Polar metabolites in cardiac puncture plasma of chow-fed male C57BL/6J mice (HILIC negative mode)

Blood was taken by cardiac puncture from male C57BL/6J mice kept on standard grain-based chow and fasted for two hours. Plasma polar metabolites were profiled by HILIC LC-MS in negative ion mode, which favours organic acids, sugars and nucleotides. This sample represents the systemic circulation.

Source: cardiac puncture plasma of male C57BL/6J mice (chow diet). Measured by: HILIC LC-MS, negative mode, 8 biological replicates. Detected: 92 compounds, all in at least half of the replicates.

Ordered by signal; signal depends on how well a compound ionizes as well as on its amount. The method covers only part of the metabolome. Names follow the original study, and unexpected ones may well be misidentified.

• Hexose
• Citric acid or Isocitric acid
• Lactic acid
• Malic acid
• Uridine
• Leucine or Isoleucine
• Fucose
• Succinic acid
• Valine
• Phenylalanine
• Taurine
• Pseudouridine
• Sorbitol
• Glutamine
• Fumaric acid or Maleic acid
• Aconitic acid
• AMP
• Alanine
• Methionine
• N-Acetylglutamine
• Adonitol or Arabitol
• Lysine
• Pantothenic acid
• Proline
• Histidine
• Eicosapentaenoic acid
• Tryptophan
• Docosapentaenoic acid
• Caprylic acid
• 4-Hydroxybenzaldehyde
• Uracil
• Arginine
• Hippuric acid
• Pyruvic acid
• 2-Hydroxyglutaric acid
• Thymine
• Tyrosine
• Threonine
• Serine
• Cystine
• Asparagine
• 3-Methyl-2-oxovaleric acid or 4-Methyl-2-oxovaleric acid
• Glycerol 3-phosphate
• Methylsuccinic acid
• Sucrose or Lactose or Trehalose
• N1-Methyl-2-pyridone-5-carboxamide
• 10Z-Heptadecenoic acid
• Pentadecanoic acid
• 2-Hydroxy-3-methylvaleric acid or Hydroxyisocaproic acid
• Glutathione disulfide
• Glutamic acid
• Pentose phosphate
• N-Acetylglutamic acid
• Malonic acid
• Sebacic acid
• Citrulline
• Caffeic acid
• Oxalic acid
• 4-Pyridoxic acid
• 3-Phosphoglyceric acid
• Cytidine
• Corticosterone
• Mesaconic acid
• Ascorbic acid
• Adipic acid or Methylglutaric acid
• UMP
• Ethylmalonic acid
• 1-Methylhistidine
• Hexanoic acid
• Glycolic acid
• N6-Acetyllysine
• Glyceric acid
• Hexose phosphate
• 2-Isopropylmalic acid
• 4-Methylcatechol
• Suberic acid
• 2-Aminoadipic acid
• Threitol
• Aminobutyric acid
• N-Acetylalanine
• 3-Methyladipic acid or Pimelic acid
• Aspartic acid
• Imidazole lactic acid
• 2-Aminooctanoic acid
• Dihydroxyacetone phosphate or Glyceraldehyde 3-phosphate
• Homovanillic acid
• Quinolinic acid
• 2-Phosphoglyceric acid
• 3-Methylhistidine
• 6-Phosphogluconic acid
• Kynurenine
• Butyric acid

Hexose, citrate or isocitrate, lactate and malate lead the list, as expected for circulating glucose and central carbon metabolites in plasma. Signal intensities also depend on how well each compound ionizes, so ranks between different compound classes are approximate.